Title: XP_020938403.1 (glutathione S-transferase P-like isoform X3) in Sus scrofa

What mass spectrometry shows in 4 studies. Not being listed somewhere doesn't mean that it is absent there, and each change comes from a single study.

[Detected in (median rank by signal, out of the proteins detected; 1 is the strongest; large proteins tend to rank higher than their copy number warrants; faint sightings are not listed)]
* muscle satellite cells | #160 of 2700 (1 study)
* triceps brachii muscle | #190 of 950 (1 study)
* biceps femoris muscle | #210 of 910 (1 study)
* skeletal muscle | #340 of 1800 (2 studies, 180 to 490)
* skeletal muscle (upper arm) | #400 of 1600 (1 study)
* skeletal muscle (thigh) | #420 of 1700 (1 study)
* heart | #400 of 1300 (2 studies, 370 to 440)
* mandibular alveolar bone | #260 of 400 (1 study)

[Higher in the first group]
* skeletal muscle of domestic pigs; DMD exon 52 deletion vs wild type, 4 months old: 1.7× (n=4)